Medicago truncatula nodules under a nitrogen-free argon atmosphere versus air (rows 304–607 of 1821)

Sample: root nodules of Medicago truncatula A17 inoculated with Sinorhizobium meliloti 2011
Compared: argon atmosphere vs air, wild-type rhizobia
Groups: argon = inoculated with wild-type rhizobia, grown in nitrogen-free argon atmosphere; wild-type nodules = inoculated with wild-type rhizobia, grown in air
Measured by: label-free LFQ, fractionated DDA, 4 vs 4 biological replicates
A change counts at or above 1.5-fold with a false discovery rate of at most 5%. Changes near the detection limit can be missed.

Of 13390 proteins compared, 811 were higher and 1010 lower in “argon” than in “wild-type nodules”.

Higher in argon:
id	description	organism	fold	consistent replicates
11429020	Putative dihydrofolate reductase	Medicago truncatula	2.7-fold	4/4
25494497	Chalcone and stilbene synthase family protein	Medicago truncatula	2.7-fold	4/4
25501353	Protein disulfide isomerase (PDI)-like protein	Medicago truncatula	2.7-fold	4/4
11406748	Short-chain dehydrogenase-reductase	Medicago truncatula	2.7-fold	4/4
25499316	Phenylalanine ammonia-lyase	Medicago truncatula	2.7-fold	4/4
11427712	Disease resistance protein (TIR-NBS-LRR class)	Medicago truncatula	2.7-fold	4/4
MTR_0002s1060	Glycoside hydrolase family 18 protein	Medicago truncatula	2.7-fold	4/4
11426383	Pectate lyase	Medicago truncatula	2.7-fold	4/4
11445033	Purple acid phosphatase	Medicago truncatula	2.7-fold	4/4
11427630	L-lactate dehydrogenase	Medicago truncatula	2.7-fold	4/4
11413451	Cinnamyl alcohol dehydrogenase-like protein	Medicago truncatula	2.7-fold	4/4
A0A072VCC8	Expansin-like protein B1	Medicago truncatula	2.7-fold	4/4
25496773	Glutathione S-transferase	Medicago truncatula	2.7-fold	4/4
11417476	Glucan endo-1,3-beta-glucosidase	Medicago truncatula	2.7-fold	4/4
11420145	Peptide/nitrate transporter	Medicago truncatula	2.6-fold	4/4
A0A072TWJ7	Patatin	Medicago truncatula	2.6-fold	4/4
25491440	Dirigent protein	Medicago truncatula	2.6-fold	4/4
11427470	Putative tripeptidyl-peptidase II	Medicago truncatula	2.6-fold	4/4
25499467	Harpin-induced-like protein	Medicago truncatula	2.6-fold	4/4
25488300	Cytochrome P450 family protein	Medicago truncatula	2.6-fold	4/4
25488599	CXE carboxylesterase	Medicago truncatula	2.6-fold	4/4
11420001	FAD-binding berberine family protein	Medicago truncatula	2.6-fold	4/4
11440203	Aldo/keto reductase family oxidoreductase	Medicago truncatula	2.5-fold	4/4
G7LF67	O-glycosyl hydrolase family 17 protein	Medicago truncatula	2.5-fold	4/4
25487044	Glutathione S-transferase, amino-terminal domain protein	Medicago truncatula	2.5-fold	4/4
MTR_4g094502	Pentatricopeptide (PPR) repeat protein	Medicago truncatula	2.5-fold	2/2
G7IP18	Putative nucleophile aminohydrolase	Medicago truncatula	2.5-fold	4/4
MTR_3g063030	Bis(5-adenosyl)-triphosphatase	Medicago truncatula	2.5-fold	4/4
11430668	Glycosyltransferase	Medicago truncatula	2.5-fold	4/4
11414542	Anthocyanin 5-aromatic acyltransferase	Medicago truncatula	2.5-fold	4/4
G7IV59	Mn-specific cation diffusion facilitator transporter MTP8.1	Medicago truncatula	2.5-fold	4/4
25499537	Gibberellin receptor GID1, putative	Medicago truncatula	2.5-fold	4/4
G7JPY7	Putative transcription factor WRKY family	Medicago truncatula	2.5-fold	4/4
A0A072U630	Polygalacturonase	Medicago truncatula	2.5-fold	4/4
11409052	Plant invertase/pectin methylesterase inhibitor	Medicago truncatula	2.5-fold	4/4
11419402	Transcription initiation factor IIA subunit 2	Medicago truncatula	2.5-fold	4/4
GBP1	Beta-glucan-binding protein 1	Medicago truncatula	2.5-fold	4/4
11409184	Abscisic acid receptor	Medicago truncatula	2.5-fold	4/4
11434138	Phenylalanine ammonia-lyase	Medicago truncatula	2.5-fold	4/4
MTR_8g012795	Defensin-like protein	Medicago truncatula	2.5-fold	4/4
25502634	Putative NAD(P)H dehydrogenase (Quinone)	Medicago truncatula	2.4-fold	3/3
11413494	1-aminocyclopropane-1-carboxylate oxidase	Medicago truncatula	2.4-fold	4/4
MTR_1g063120	4-coumarate:CoA ligase-like protein	Medicago truncatula	2.4-fold	4/4
25492868	Glucan endo-1,3-beta-glucosidase	Medicago truncatula	2.4-fold	4/4
MTR_0001s0660	Zinc-binding alcohol dehydrogenase family protein	Medicago truncatula	2.4-fold	4/4
A0A072USZ7	Endo-1,3-1,4-beta-D-glucanase-like protein	Medicago truncatula	2.4-fold	4/4
A0A072VD50	O-acyltransferase (WSD1-like) family protein	Medicago truncatula	2.4-fold	4/4
G7K9E3	Methylesterase	Medicago truncatula	2.4-fold	4/4
11426743	Glycosyltransferase	Medicago truncatula	2.4-fold	4/4
gfa	Glutathione-dependent formaldehyde-activating enzyme	Sinorhizobium meliloti	2.4-fold	4/4
11426086	LRR receptor-like kinase family protein	Medicago truncatula	2.4-fold	4/4
11441456	12-oxophytodienoate reductase-like protein	Medicago truncatula	2.4-fold	4/4
I3SZ44	Defensin-like protein	Medicago truncatula	2.4-fold	4/4
G7J5Q5	Peptide/nitrate transporter	Medicago truncatula	2.4-fold	4/4
G7KKS5	Glycoside hydrolase family 1 protein	Medicago truncatula	2.4-fold	4/4
A0A072UZM9	Putative galactinol--sucrose galactosyltransferase	Medicago truncatula	2.4-fold	4/4
11437438	L-ascorbate oxidase	Medicago truncatula	2.4-fold	4/4
A0A072TZR6	Receptor-like serine/threonine-protein kinase	Medicago truncatula	2.4-fold	4/4
11409535	Beta-galactosidase	Medicago truncatula	2.4-fold	4/4
I3RZN1	NLI interacting factor-like phosphatase	Medicago truncatula	2.4-fold	4/4
11425066	Xyloglucanase-specific endoglucanase inhibitor protein	Medicago truncatula	2.4-fold	4/4
25500180	NADP-dependent alkenal double bond reductase	Medicago truncatula	2.4-fold	4/4
G7K2C5	Putative major facilitator, sugar transporter, major facilitator superfamily	Medicago truncatula	2.4-fold	4/4
25499094	Short-chain dehydrogenase/reductase	Medicago truncatula	2.4-fold	4/4
25495229	Gibberellin-regulated family protein	Medicago truncatula	2.4-fold	4/4
11429318	4-coumarate:CoA ligase-like protein	Medicago truncatula	2.4-fold	4/4
25496332	Albumin-2 protein	Medicago truncatula	2.4-fold	4/4
MTR_1g105840	Cysteine-rich receptor-kinase-like protein	Medicago truncatula	2.4-fold	4/4
IFR2	Isoflavone reductase	Medicago truncatula	2.4-fold	4/4
11418773	Arogenate dehydratase	Medicago truncatula	2.4-fold	4/4
A0A072U8X7	Cationic amino acid transporter 2, vacuolar protein	Medicago truncatula	2.4-fold	4/4
11438939	Endoglucanase	Medicago truncatula	2.4-fold	4/4
11443832	Aldo/keto reductase	Medicago truncatula	2.4-fold	4/4
11438023	Cytochrome P450 family 71 protein	Medicago truncatula	2.4-fold	4/4
25492383	Carboxypeptidase	Medicago truncatula	2.4-fold	4/4
25495172	Formate dehydrogenase, mitochondrial	Medicago truncatula	2.3-fold	4/4
11429910	D-mannose-binding lectin protein, putative	Medicago truncatula	2.3-fold	4/4
11437664	Receptor-like kinase	Medicago truncatula	2.3-fold	4/4
11422349	Glutathione S-transferase, amino-terminal domain protein	Medicago truncatula	2.3-fold	4/4
11424803	Cytochrome P450 family 82 protein	Medicago truncatula	2.3-fold	4/4
11426040	4-coumarate:CoA ligase-like protein	Medicago truncatula	2.3-fold	4/4
11444998	ABC transporter B family protein	Medicago truncatula	2.3-fold	4/4
G7IEF4	Phenazine biosynthesis PhzC/PhzF family protein	Medicago truncatula	2.3-fold	4/4
A0A072VF98	Adenosine/AMP deaminase	Medicago truncatula	2.3-fold	4/4
25493913	Isoaspartyl peptidase/L-asparaginase	Medicago truncatula	2.3-fold	4/4
MTR_4g130830	DNase I superfamily protein	Medicago truncatula	2.3-fold	4/4
25480816	Cytochrome P450 family 71 protein	Medicago truncatula	2.3-fold	4/4
11432319	HXXXD-type acyl-transferase family protein	Medicago truncatula	2.3-fold	4/4
25500842	Polygalacturonase/glycoside hydrolase family protein	Medicago truncatula	2.3-fold	4/4
ndiA-1	Putative nutrient deprivation-induced protein	Sinorhizobium meliloti	2.3-fold	4/4
11417211	Cysteine-rich receptor-kinase-like protein	Medicago truncatula	2.3-fold	4/4
11405627	Ammonium transporter	Medicago truncatula	2.3-fold	4/4
11438342	Cytochrome P450 family flavone synthase	Medicago truncatula	2.3-fold	4/4
25482391	LRR receptor-like kinase	Medicago truncatula	2.3-fold	4/4
25499965	Subtilisin-like serine protease	Medicago truncatula	2.3-fold	4/4
11430747	Fructose-1,6-bisphosphatase, cytosolic-like protein	Medicago truncatula	2.3-fold	4/4
11420306	Putative transferase, protein kinase RLK-Pelle-RLCK-IXb family	Medicago truncatula	2.3-fold	4/4
A0A072TSN0	Epoxide hydrolase	Medicago truncatula	2.3-fold	4/4
11428411	Caffeic acid O-methyltransferase	Medicago truncatula	2.3-fold	4/4
11428800	Glycosyltransferase	Medicago truncatula	2.3-fold	4/4
G7L4V2	Nitrate transporter 1	Medicago truncatula	2.2-fold	4/4
25501975	Putative transaldolase	Medicago truncatula	2.2-fold	4/4
G7JRN6	Cinnamoyl-CoA reductase-like protein	Medicago truncatula	2.2-fold	4/4
Q2HTI2	1-aminocyclopropane-1-carboxylate oxidase	Medicago truncatula	2.2-fold	4/4
11430773	Receptor-like kinase	Medicago truncatula	2.2-fold	4/4
11429232	Putative vinorine synthase	Medicago truncatula	2.2-fold	4/4
11433069	2OG-Fe(II) oxygenase	Medicago truncatula	2.2-fold	4/4
25485680	Glutathione S-transferase	Medicago truncatula	2.2-fold	4/4
G7JEA0	Putative alpha,alpha-trehalose-phosphate synthase (UDP-forming), Trehalose-phosphatase	Medicago truncatula	2.2-fold	4/4
G7IFT4	LRR receptor-like kinase	Medicago truncatula	2.2-fold	4/4
G7K4E4	Cytochrome P450 family 71 protein	Medicago truncatula	2.2-fold	4/4
25481219	Macrophage migration inhibition factor-like protein	Medicago truncatula	2.2-fold	4/4
11429451	Lipoxygenase	Medicago truncatula	2.2-fold	4/4
11423954	GroES chaperonin	Medicago truncatula	2.2-fold	4/4
25484194	S-(hydroxymethyl)glutathione dehydrogenase	Medicago truncatula	2.2-fold	4/4
11417697	NADPH:quinone oxidoreductase-like protein	Medicago truncatula	2.2-fold	4/4
G7IGQ0	Putative Rhodanese-like domain-containing protein	Medicago truncatula	2.2-fold	4/4
MTR_3g062950	Bis(5-adenosyl)-triphosphatase	Medicago truncatula	2.2-fold	4/4
A0A072VXV5	Alpha-galactosidase	Medicago truncatula	2.2-fold	4/4
MTR_4g124520	Pectinesterase	Medicago truncatula	2.2-fold	4/4
11431993	NAD(P)-binding rossmann-fold protein	Medicago truncatula	2.2-fold	4/4
MTR_8g059615	LRR receptor-like kinase	Medicago truncatula	2.2-fold	4/4
25495860	Beta-D-glucoside glucohydrolase	Medicago truncatula	2.2-fold	4/4
11444837	LRR and NB-ARC domain disease resistance protein	Medicago truncatula	2.2-fold	4/4
11436410	Putative pyruvate decarboxylase	Medicago truncatula	2.2-fold	4/4
11408752	ABC transporter B family protein	Medicago truncatula	2.2-fold	4/4
11438382	Lipase	Medicago truncatula	2.2-fold	4/4
11445320	Glycerophosphoryl diester phosphodiesterase family protein	Medicago truncatula	2.2-fold	4/4
11415714	Macrophage migration inhibition factor-like protein	Medicago truncatula	2.2-fold	4/4
MTR_4g128750	CAP, cysteine-rich secretory protein, antigen 5	Medicago truncatula	2.2-fold	4/4
ID:35937121	Putative galactoside ABC transporter,periplasmic solute-binding protein	Sinorhizobium meliloti	2.2-fold	4/4
11415181	LRR receptor-like kinase family protein	Medicago truncatula	2.2-fold	4/4
25497757	LRR receptor-like kinase family protein	Medicago truncatula	2.2-fold	4/4
25483720	Harpin-induced-like protein	Medicago truncatula	2.2-fold	4/4
G7IEZ6	Chalcone-flavonone isomerase family protein	Medicago truncatula	2.2-fold	4/4
11416083	Carboxypeptidase	Medicago truncatula	2.2-fold	4/4
25484008	Serine/Threonine-kinase CCR1-like protein	Medicago truncatula	2.2-fold	4/4
25480162	Glycosyltransferase	Medicago truncatula	2.2-fold	4/4
11422592	Wall-associated receptor kinase-like protein	Medicago truncatula	2.2-fold	4/4
atpE	putative ATP synthase subunit C transmembrane protein	Sinorhizobium meliloti	2.2-fold	2/2
11409904	Patatin	Medicago truncatula	2.2-fold	4/4
MTR_1g073860	AT-hook motif nuclear-localized protein	Medicago truncatula	2.2-fold	4/4
MTR_5g032880	1-aminocyclopropane-1-carboxylate oxidase	Medicago truncatula	2.2-fold	4/4
25496871	Cytochrome P450 family 71 protein	Medicago truncatula	2.2-fold	4/4
11407977	Xyloglucan endotransglucosylase/hydrolase	Medicago truncatula	2.1-fold	4/4
25489854	Adenine/guanine permease AZG2-like protein	Medicago truncatula	2.1-fold	4/4
11425555	Amino acid permease	Medicago truncatula	2.1-fold	4/4
11431941	Glycosyltransferase	Medicago truncatula	2.1-fold	4/4
azu1	Azu1 pseudoazurin	Sinorhizobium meliloti	2.1-fold	4/4
G7JSL9	Receptor-like kinase theseus protein	Medicago truncatula	2.1-fold	4/4
G7ID90	Putative nuclease S(1)	Medicago truncatula	2.1-fold	4/4
11415386	Translation elongation factor EF-2 subunit	Medicago truncatula	2.1-fold	4/4

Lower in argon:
gene or accession	protein	organism	fold	consistent replicates
ID:35969038	putative transmembrane protein	Sinorhizobium meliloti	2.4-fold	4/4
ID:35973276	Putative transcription regulator	Sinorhizobium meliloti	2.4-fold	4/4
ID:35937398	hypothetical protein	Sinorhizobium meliloti	2.4-fold	4/4
phoB	Phosphate regulon transcriptional regulatory protein	Sinorhizobium meliloti	2.4-fold	4/4
ID:35968423	hypothetical protein	Sinorhizobium meliloti	2.4-fold	4/4
ID:35969126	Putative sugar isomerase	Sinorhizobium meliloti	2.4-fold	4/4
purM	5-phosphoribosyl-5-aminoimidazole synthetase	Sinorhizobium meliloti	2.4-fold	4/4
thiG	Putative thiamine biosynthesis protein	Sinorhizobium meliloti	2.4-fold	4/4
25489547	LRR receptor-like kinase	Medicago truncatula	2.4-fold	4/4
MTR_6g044562	Nodule Cysteine-Rich (NCR) secreted peptide	Medicago truncatula	2.4-fold	2/2
ID:35966980	Hypothetical protein	Sinorhizobium meliloti	2.4-fold	4/4
rpoH1	RNA polymerase sigma factor (Sigma-32)	Sinorhizobium meliloti	2.4-fold	4/4
thiD	putative phoshomethylpyrimidine kinase	Sinorhizobium meliloti	2.4-fold	4/4
MTR_5g063580	Nodule Cysteine-Rich (NCR) secreted peptide	Medicago truncatula	2.4-fold	4/4
25483818	Eukaryotic-type carbonic anhydrase	Medicago truncatula	2.4-fold	4/4
ID:35965558	Hypothetical protein	Sinorhizobium meliloti	2.4-fold	4/4
G7L5N3	O-acyltransferase WSD1-like protein	Medicago truncatula	2.4-fold	4/4
11410639	Early nodulin ENOD18	Medicago truncatula	2.4-fold	4/4
ID:35968429	hypothetical protein	Sinorhizobium meliloti	2.4-fold	4/4
ID:35965286	hypothetical protein	Sinorhizobium meliloti	2.4-fold	3/3
ald	putative alanine dehydrogenase oxidoreductase	Sinorhizobium meliloti	2.4-fold	4/4
cycH	Cytochrome C-type biogenesis transmembrane protein	Sinorhizobium meliloti	2.4-fold	4/4
MTR_2g087830	Uncharacterized protein	Medicago truncatula	2.4-fold	4/4
cobQ	putative cobyric acid synthase	Sinorhizobium meliloti	2.4-fold	4/4
uvrD1	putative DNA helicase II	Sinorhizobium meliloti	2.4-fold	4/4
pheA	Putative prephenate dehydratase	Sinorhizobium meliloti	2.4-fold	4/4
Q2HVD1	Calmodulin-binding family protein	Medicago truncatula	2.4-fold	4/4
nodQ1	NodQ1 ATP-sulfurylase large subunit-APS kinase	Sinorhizobium meliloti	2.4-fold	4/4
ID:35966773	Putative ABC transporter ATP-binding protein	Sinorhizobium meliloti	2.4-fold	4/4
ID:35922019	decarboxylase	Sinorhizobium meliloti	2.4-fold	4/4
ID:35938212	Putative amine ABC transporter,periplasmic solute-binding protein	Sinorhizobium meliloti	2.4-fold	4/4
lpsB	Lipopolysaccharide core biosynthesis mannosyltransferase	Sinorhizobium meliloti	2.4-fold	4/4
rpoN	RNA polymerase sigma-54 factor	Sinorhizobium meliloti	2.4-fold	4/4
ID:35973120	Putative dihydrodipicolinate synthetase	Sinorhizobium meliloti	2.4-fold	4/4
ffh	putative signal recognition particle protein	Sinorhizobium meliloti	2.3-fold	4/4
maf	Putative septum formation protein	Sinorhizobium meliloti	2.3-fold	4/4
pgsA	putative CDP-diacylglycerol--glycerol-3-phosphate 3-phosphatidyltransferase transmembrane protein	Sinorhizobium meliloti	2.3-fold	4/4
ID:35967517	Dehydrogenase	Sinorhizobium meliloti	2.3-fold	2/2
ID:35966467	Diguanylate cyclase/phosphodiesterase	Sinorhizobium meliloti	2.3-fold	4/4
parC	putative topoisomerase IV subunit A	Sinorhizobium meliloti	2.3-fold	4/4
MTR_1g093850	CHUP1-like protein	Medicago truncatula	2.3-fold	4/4
ID:35968045	hypothetical protein	Sinorhizobium meliloti	2.3-fold	4/4
MTR_7g071310	Nodule Cysteine-Rich (NCR) secreted peptide	Medicago truncatula	2.3-fold	4/4
ispG	putative 4-hydroxy-3-methylbut-2-en-1-yl diphosphate synthase	Sinorhizobium meliloti	2.3-fold	4/4
ID:35966491	putative transmembrane protein	Sinorhizobium meliloti	2.3-fold	4/4
ID:35967544	putative NADH-ubiquinone oxidoreductase	Sinorhizobium meliloti	2.3-fold	4/4
ID:35973105	hypothetical protein	Sinorhizobium meliloti	2.3-fold	4/4
ID:35967630	Hypothetical protein	Sinorhizobium meliloti	2.3-fold	4/4
MTR_4g088255	Late nodulin	Medicago truncatula	2.3-fold	4/4
MTR_3g084820	Nodule Cysteine-Rich (NCR) secreted peptide	Medicago truncatula	2.3-fold	4/4
11415767	Tubulin beta chain	Medicago truncatula	2.3-fold	4/4
rpoE3	RNA polymerase sigma-E factor (sigma-24)	Sinorhizobium meliloti	2.3-fold	4/4
11437512	Heat shock transcription factor B2A	Medicago truncatula	2.3-fold	4/4
moeA	putative molybdopterin biosynthesis protein	Sinorhizobium meliloti	2.3-fold	4/4
lysA	putative diaminopimelate DAP decarboxylase	Sinorhizobium meliloti	2.3-fold	4/4
ID:35969233	Transcription regulator AsnC family	Sinorhizobium meliloti	2.3-fold	4/4
cysD	Putative sulfate adenylate transferase subunit 2 cysteine biosynthesis protein	Sinorhizobium meliloti	2.3-fold	4/4
carA	putative carbamoyl-phosphate synthetase,glutamine-hydrolyzing protein	Sinorhizobium meliloti	2.2-fold	4/4
ID:35935245	Putative transcriptional regulator	Sinorhizobium meliloti	2.2-fold	4/4
25483995	GRF zinc finger protein	Medicago truncatula	2.2-fold	4/4
ID:35968384	Putative polynucleotide adenylyltransferase	Sinorhizobium meliloti	2.2-fold	4/4
NIP1	Major intrinsic protein (MIP) family transporter	Medicago truncatula	2.2-fold	4/4
25487731	Putative small GTPase superfamily, P-loop containing nucleoside triphosphate hydrolase	Medicago truncatula	2.2-fold	4/4
25493477	Chromosome-associated kinesin KIF4A-like protein	Medicago truncatula	2.2-fold	4/4
A0A072TUP0	Trehalose 6-phosphate phosphatase	Medicago truncatula	2.2-fold	4/4
A0A072USU0	Hydroxyproline-rich glycoprotein family protein	Medicago truncatula	2.2-fold	4/4
parB	putative chromosome partitioning protein ParB	Sinorhizobium meliloti	2.2-fold	4/4
11420195	Kunitz type trypsin inhibitor / miraculin	Medicago truncatula	2.2-fold	4/4
A0A072UEH7	Beta-1,3-galactosyltransferase-like protein	Medicago truncatula	2.2-fold	4/4
fixX	FixX ferredoxin-like protein	Sinorhizobium meliloti	2.2-fold	4/4
ftsX	Cell division protein	Sinorhizobium meliloti	2.2-fold	4/4
MTR_0330s0020	Nodule Cysteine-Rich (NCR) secreted peptide	Medicago truncatula	2.2-fold	4/4
nuoG1	putative NADH dehydrogenase I chain G	Sinorhizobium meliloti	2.2-fold	4/4
smoK	Putative C6 polyol ABC transporter,ATP-binding component	Sinorhizobium meliloti	2.2-fold	4/4
ID:35916720	Putative oxidoreductase	Sinorhizobium meliloti	2.2-fold	3/3
chvI	Transcriptional regulatory protein	Sinorhizobium meliloti	2.2-fold	4/4
ID:35966463	putative peroxiredoxin protein	Sinorhizobium meliloti	2.2-fold	4/4
CAML1	Calmodulin-like protein 1	Medicago truncatula	2.2-fold	4/4
25502570	Membrane lipoprotein lipid attachment site-like protein, putative	Medicago truncatula	2.2-fold	4/4
clpA	putative ATP-dependent CLP protease ATP-binding subunit	Sinorhizobium meliloti	2.2-fold	4/4
ID:35967483	Oxidoreductase UbiH/COQ6 family	Sinorhizobium meliloti	2.2-fold	4/4
thiQ	Thiamine transport ATP-binding protein	Sinorhizobium meliloti	2.2-fold	4/4
Q2HVW7	Embryo-specific 3	Medicago truncatula	2.2-fold	4/4
MTR_6g043380	Nodule Cysteine-Rich (NCR) secreted peptide	Medicago truncatula	2.2-fold	4/4
nodP1	NodP1 ATP-sulfurylase small subunit	Sinorhizobium meliloti	2.2-fold	4/4
ID:35965610	putative transmembrane protein	Sinorhizobium meliloti	2.2-fold	4/4
carB	putative carbamoyl-phosphate synthase large chain (ammonia chain arginine biosynthesis) protein	Sinorhizobium meliloti	2.2-fold	4/4
G7KKE3	Putative ATPase, AAA-type, core, AAA-type ATPase domain-containing protein	Medicago truncatula	2.2-fold	4/4
GLB3-1	Group 2 truncated hemoglobin 3-1	Medicago truncatula	2.2-fold	4/4
ID:35936397	hypothetical protein	Sinorhizobium meliloti	2.2-fold	4/4
A0A072VJN4	Nodule-specific Glycine Rich Peptide	Medicago truncatula	2.1-fold	3/3
ID:35968905	putative transmembrane protein	Sinorhizobium meliloti	2.1-fold	4/4
recF	DNA repair protein	Sinorhizobium meliloti	2.1-fold	4/4
gst14	glutatione S-transferase	Sinorhizobium meliloti	2.1-fold	3/3
proA	putative gamma-glutamyl phosphate reductase	Sinorhizobium meliloti	2.1-fold	4/4
prfC	putative peptide chain release factor RF-3 protein	Sinorhizobium meliloti	2.1-fold	4/4
ID:35938346	hypothetical protein	Sinorhizobium meliloti	2.1-fold	4/4
ID:35973373	Putative transposase	Sinorhizobium meliloti	2.1-fold	4/4
cobE	putative cobalamin biosynthesis protein	Sinorhizobium meliloti	2.1-fold	2/2
leuC	putative 3-isopropylmalate dehydratase large subunit	Sinorhizobium meliloti	2.1-fold	4/4
prfB	putative peptide chain release factor 2 (RF-2) protein	Sinorhizobium meliloti	2.1-fold	4/4
ID:35965594	Hypothetical protein	Sinorhizobium meliloti	2.1-fold	3/3
ID:35934762	hypothetical protein	Sinorhizobium meliloti	2.1-fold	4/4
cobW	putative cobalamine biosynthesis protein	Sinorhizobium meliloti	2.1-fold	4/4
G7K4C7	Import inner membrane translocase subunit TIM22	Medicago truncatula	2.1-fold	2/2
11442553	Glycosyltransferase	Medicago truncatula	2.1-fold	4/4
engD	Putative GTP-dependent nucleic acid-binding protein EngD	Sinorhizobium meliloti	2.1-fold	4/4
25487530	Serine/Threonine kinase family protein	Medicago truncatula	2.1-fold	3/3
fdxN	FdxN ferredoxin	Sinorhizobium meliloti	2.1-fold	4/4
repA3	putative replication protein	Sinorhizobium meliloti	2.1-fold	4/4
MTR_1g013680	GTP-binding elongation factor Tu family protein	Medicago truncatula	2.1-fold	4/4
11443881	Nodule Cysteine-Rich (NCR) secreted peptide	Medicago truncatula	2.1-fold	4/4
ID:35917223	hypothetical protein	Sinorhizobium meliloti	2.1-fold	4/4
rpoE8	RNA polymerase sigma factor,ECF subfamily protein	Sinorhizobium meliloti	2.1-fold	4/4
11417231	Expansin	Medicago truncatula	2.1-fold	3/3
ID:35968543	Spermidine/putrescine ABC transporter ATP-binding subunit	Sinorhizobium meliloti	2.1-fold	4/4
ID:35918848	FixL-related histidine kinase	Sinorhizobium meliloti	2.1-fold	2/2
ID:35920230	Hypothetical protein	Sinorhizobium meliloti	2.1-fold	3/3
fabH	putative 3-oxoacyl-acyl-carrier-protein synthase III	Sinorhizobium meliloti	2.1-fold	4/4
fixP2	FixP2 Diheme c-type cytochrome	Sinorhizobium meliloti	2.1-fold	4/4
aglK	Alpha-glucosides ABC transporter,ATP binding component	Sinorhizobium meliloti	2.1-fold	4/4
ID:35967081	hypothetical protein	Sinorhizobium meliloti	2.1-fold	4/4
leuB	putative 3-isopropylmalate dehydrogenase	Sinorhizobium meliloti	2.1-fold	4/4
ID:35916725	Transcriptional regulator,LysR family	Sinorhizobium meliloti	2.1-fold	3/3
dusB	tRNA-dihydrouridine synthase B	Sinorhizobium meliloti	2.1-fold	3/3
ID:35921329	hypothetical protein	Sinorhizobium meliloti	2.1-fold	4/4
25481001	Nuclear transcription factor Y protein	Medicago truncatula	2.1-fold	4/4
ID:35973280	hypothetical protein	Sinorhizobium meliloti	2.1-fold	4/4
25493859	Plant calmodulin-binding-like protein	Medicago truncatula	2.1-fold	4/4
djlA	DnaJ-like protein	Sinorhizobium meliloti	2.1-fold	4/4
ID:35966891	Putative cytochrome P450-like monooxygenase	Sinorhizobium meliloti	2.1-fold	4/4
ID:35918872	hypothetical protein	Sinorhizobium meliloti	2.1-fold	4/4
CYCLOPS	Protein CYCLOPS	Medicago truncatula	2.1-fold	4/4
ID:35965551	Putative cytochrome C transmembrane protein	Sinorhizobium meliloti	2.1-fold	4/4
MTR_6g466410	Nodule Cysteine-Rich (NCR) secreted peptide	Medicago truncatula	2.1-fold	4/4
gph1	putative phosphoglycolate phosphatase	Sinorhizobium meliloti	2.1-fold	4/4
hflX	Putative GTP-binding protein	Sinorhizobium meliloti	2.1-fold	4/4
ID:35935092	putative spermidine/putrescine ABC transporter ATP-binding protein	Sinorhizobium meliloti	2.1-fold	4/4
25501589	Putative transcription factor WD40-like family	Medicago truncatula	2.1-fold	4/4
gcp	putative O-sialoglycoprotein endopeptidase	Sinorhizobium meliloti	2.1-fold	4/4
ID:35937722	Alpha-galactosidase	Sinorhizobium meliloti	2.1-fold	4/4
fixU	FixU nitrogen fixation protein	Sinorhizobium meliloti	2.1-fold	4/4
topA	Putative DNA topoisomerase I	Sinorhizobium meliloti	2.1-fold	4/4
kefB1	putative glutathione-regulated potassium-efflux system transmembrane protein	Sinorhizobium meliloti	2.1-fold	4/4
ID:35936328	Hypothetical protein	Sinorhizobium meliloti	2.1-fold	3/3
ID:35965266	Hypothetical protein	Sinorhizobium meliloti	2.1-fold	4/4
MTR_3g102950	RCD1-SRO-TAF4 (RST) plant domain protein	Medicago truncatula	2.1-fold	3/3
ID:35965460	Putative taurine,valine,isoleucine and leucine ABC transporter,permease component	Sinorhizobium meliloti	2.1-fold	4/4
ID:35936675	Putative two-component sensor histidine kinase	Sinorhizobium meliloti	2.1-fold	4/4
A0A072TU60	Cationic amino acid transporter-like protein	Medicago truncatula	2.1-fold	4/4
ID:35966724	putative NAD/NADP dependent oxidoreductase	Sinorhizobium meliloti	2.1-fold	4/4
11442868	Adipocyte plasma membrane-associated-like protein	Medicago truncatula	2.1-fold	4/4